== Saccharomyces cerevisiae ILV3 Dihydroxy-acid dehydratase, mitochondrial [P39522] ==

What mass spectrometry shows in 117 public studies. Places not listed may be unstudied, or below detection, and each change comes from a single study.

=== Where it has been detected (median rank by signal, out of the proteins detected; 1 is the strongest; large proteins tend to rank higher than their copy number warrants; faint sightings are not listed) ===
• cultured cells	no. 200 of 2800 (96 studies, middle half 150 to 260)
• colonies	no. 380 of 2500 (1 study)
• meiotic cells	no. 850 of 2600 (1 study)

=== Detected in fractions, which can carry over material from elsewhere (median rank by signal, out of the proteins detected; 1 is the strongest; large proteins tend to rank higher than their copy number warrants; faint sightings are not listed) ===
• cultured cells, 3,000 g pellet	no. 24 of 3900 (1 study)
• cultured cells, mitochondria	no. 23 of 2600 (7 studies, 16 to 98)
• cultured cells, 1,000 g pellet	no. 48 of 3900 (1 study)
• cultured cells, nucleus	no. 88 of 3400 (2 studies, 51 to 120)
• cultured cells, 6,000 g pellet	no. 140 of 4000 (1 study)
• cultured cells, soluble fraction	no. 140 of 2200 (4 studies, 99 to 230)
• cultured cells, vacuoles	no. 130 of 1600 (4 studies, 37 to 500)
• cultured cells, crude membranes	no. 270 of 3500 (1 study)
• cultured cells, insoluble fraction	no. 300 of 3000 (2 studies, 240 to 350)
• cultured cells, vacuolar membrane	no. 410 of 2600 (1 study)
• cultured cells, monosome fraction F1	no. 290 of 1000 (1 study)
• cultured cells, chromatin	no. 910 of 4300 (2 studies, 680 to 1200)

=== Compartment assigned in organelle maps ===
• mitochondrion	yeast cells

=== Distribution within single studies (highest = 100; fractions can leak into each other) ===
• fractions of cultured cells: whole 100, crude membranes 72, ER membranes, Rtn1 immunoisolation 32, carbonate-washed membranes 30
• fractions of cultured cells: 50 kDa filter retentate 100, 30 kDa filter retentate 17
• fractions of cultured cells: 3,000 g pellet 100, 1,000 g pellet 87, 6,000 g pellet 28, 12,000 g pellet 1, down to 24,000 g pellet 1

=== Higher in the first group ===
• psr1 psr2 double deletion vs wild type, in Saccharomyces cerevisiae P1 strain colonies grown 4 days on GMA medium: 1.6x (n=3)
• 46 °C for 30 min vs 25 °C, in soluble fraction of Saccharomyces cerevisiae cultures: 1.5x (n=3)
• desiccated and rehydrated soluble fraction vs total lysate, in clarified lysate of Saccharomyces cerevisiae BY4742 cells from log-phase culture: 1.5x (n=3)

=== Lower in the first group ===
• tunicamycin (4 h) vs untreated, in wild-type Saccharomyces cerevisiae cells grown in SCD medium: 1.6x (n=4)
• ups1Δ vs wild type, in Saccharomyces cerevisiae cells grown in synthetic complete glucose medium: 2.6x (n=4)
• 0.45 mM H2O2 (15 min) vs untreated, monosome fraction, in sucrose gradient fractions of formaldehyde-crosslinked cytoplasmic extracts from Saccharomyces cerevisiae BY4741 cells: 2.9x (n=4)
• 10 mM 3-AT (15 min) vs untreated, monosome fraction, in sucrose gradient fractions of formaldehyde-crosslinked cytoplasmic extracts from Saccharomyces cerevisiae BY4741 cells: 3.9x (n=4)
• 8 mM DTT (2 h) vs untreated, in whole-cell homogenate of Saccharomyces cerevisiae (strain SSY122) cells grown in SCD medium: 1.8x (n=3)
• 37 °C vs 23 °C in wild type, in mitochondria isolated from Saccharomyces cerevisiae YPH499 cells: 2.4x (n=4)

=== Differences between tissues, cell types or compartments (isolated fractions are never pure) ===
• pellet vs supernatant fraction, unstressed, in high-speed sedimentation fractions of cross-linked lysate of Saccharomyces cerevisiae cells expressing Myc-tagged Tpk3: 6.3x lower (n=3)
• Elo3-isolated ER membranes vs whole cell lysate, in Saccharomyces cerevisiae cells expressing Elo3 bait grown in SCD complete medium: 4.6x lower (n=3)
• Rtn1-isolated ER membranes vs whole cell lysate, in Saccharomyces cerevisiae cells expressing Rtn1 bait grown in SCD complete medium: 3.5x lower (n=3)